Rattus norvegicus Palm2 (paralemmin 2)

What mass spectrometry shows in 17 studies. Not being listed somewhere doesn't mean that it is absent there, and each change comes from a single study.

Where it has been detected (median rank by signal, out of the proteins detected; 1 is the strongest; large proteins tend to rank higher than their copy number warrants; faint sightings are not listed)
• primitive heart tube  #620 of 7100 (1 study)
• medial prefrontal cortex  #1200 of 4500 (1 study)
• hippocampus  #1300 of 4800 (5 studies, 800 to 1600)
• medial amygdala  #1300 of 4500 (1 study)
• nucleus accumbens  #1400 of 4600 (1 study)
• neocortex  #1400 of 3300 (1 study)
• cortical neurons  #1800 of 4700 (1 study)
• frontal cortex  #2300 of 6700 (1 study)
• cardiomyocytes  #2300 of 5500 (1 study)
• left atrium  #2400 of 5600 (1 study)
• right atrium  #2500 of 5700 (1 study)
• right ventricle  #3200 of 5300 (1 study)
• left ventricle  #3300 of 5400 (1 study)
• heart  #3600 of 5500 (2 studies, 3000 to 4100)
• heart primordium  #4500 of 7200 (1 study)

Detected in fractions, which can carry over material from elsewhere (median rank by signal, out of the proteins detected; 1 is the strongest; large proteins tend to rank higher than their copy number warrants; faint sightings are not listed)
• L6 myoblasts, membranes  #1100 of 6200 (1 study)
• hippocampus, synaptoneurosomes  #950 of 3800 (1 study)
• frontal cortex, synaptosomes  #1900 of 6700 (1 study)

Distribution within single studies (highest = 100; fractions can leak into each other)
• left atrium 100, right atrium 95, right ventricle 52, left ventricle 40

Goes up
• after vs before heartbeat initiation at E10.0 [heart primordia of Wistar rat embryos at embryonic day 10.0]: 1.8x (n=3)
• 1 day of differentiation vs undifferentiated myoblasts [membrane-enriched fraction of rat L6 myoblast cell line differentiated into myotubes]: 1.5x (n=3)
• 3 days of differentiation vs undifferentiated myoblasts [membrane-enriched fraction of rat L6 myoblast cell line differentiated into myotubes]: 2x (n=3)
• 7-day myotubes vs undifferentiated myoblasts [membrane-enriched fraction of rat L6 myoblast cell line differentiated into myotubes]: 1.9x (n=3)

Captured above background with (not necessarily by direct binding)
• AKAP2 immunoprecipitation vs control IgG [anti-AKAP2 immunoprecipitations from primary rat cardiac fibroblasts]: 2100x (n=3)

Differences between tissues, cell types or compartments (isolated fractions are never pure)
• left atrium vs left ventricle [heart tissue of rats]: 2.4x higher (n=3)
• right atrium vs right ventricle [heart tissue of rats]: 1.8x higher (n=3)

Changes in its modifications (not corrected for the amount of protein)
• S125 phosphorylation (D4A4D8): TPA vs untreated [differentiated rat L6 myotubes]: 13x higher (n=3)
• S125 phosphorylation (D4A4D8): hyperosmotic stress vs untreated [differentiated rat L6 myotubes]: 5.4x higher (n=3)